Title: Endocannabinoids and related lipids in blood plasma of men with peripheral artery disease before a treadmill test

Plasma was collected from men with peripheral artery disease with claudication at a baseline visit, before a treadmill exercise test and before any supervised walking therapy. A targeted mass spectrometry panel measured monoacylglycerols, such as 2-arachidonoylglycerol, along with N-acylethanolamines and N-acylglycines. These lipid-derived signalling molecules act on cannabinoid and related receptors.

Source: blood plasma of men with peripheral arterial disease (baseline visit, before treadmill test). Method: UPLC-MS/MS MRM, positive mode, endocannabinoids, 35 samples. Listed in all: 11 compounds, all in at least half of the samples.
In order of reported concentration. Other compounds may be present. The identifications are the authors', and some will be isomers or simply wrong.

• MG 18:1
• MG 18:2
• MG 20:4
• NAE 18:2
• NAGly 18:1
• NAE 20:4
• NAE 22:6
• NAE 22:4
• NAGly 20:4
• NAE 20:3
• NAE 18:3

Monoacylglycerols of oleic and linoleic acid far exceed the other species. 2-arachidonoylglycerol (MG 20:4) is the next most abundant. The N-acylethanolamines, including anandamide (NAE 20:4), circulate at levels two to four orders of magnitude lower.